## REEP3 (Receptor expression-enhancing protein), Chlorocebus sabaeus

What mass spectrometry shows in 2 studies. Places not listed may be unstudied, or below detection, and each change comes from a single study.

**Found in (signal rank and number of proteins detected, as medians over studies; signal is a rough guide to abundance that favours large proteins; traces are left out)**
• Vero E6 cells (Chlorocebus sabaeus with Severe acute respiratory syndrome coronavirus 2) | #3500 of 6100 (1 study)
• Vero E6 cells | #3500 of 6100 (1 study)
• COS-7 cells | #4800 of 7900 (1 study)